## Plasmodium falciparum PF3D7_0414300 Rab5-interacting protein, putative

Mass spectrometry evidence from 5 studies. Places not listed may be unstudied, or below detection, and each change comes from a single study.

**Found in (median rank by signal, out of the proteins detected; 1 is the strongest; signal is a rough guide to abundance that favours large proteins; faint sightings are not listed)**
• gametocytes — rank 1500 of 4300 (1 study)
• stage V gametocytes — rank 1400 of 2300 (1 study)
• cultured cells — rank 2000 of 3800 (2 studies, 1300 to 2700)
• asexual blood stage (Plasmodium falciparum with Homo sapiens) — rank 3500 of 5900 (1 study)

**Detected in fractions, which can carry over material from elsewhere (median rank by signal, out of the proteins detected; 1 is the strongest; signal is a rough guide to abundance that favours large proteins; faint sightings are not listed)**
• gametocytes, 35-45% sucrose fraction — rank 440 of 1700 (1 study)
• gametocytes, 45-60% sucrose fraction — rank 450 of 1700 (1 study)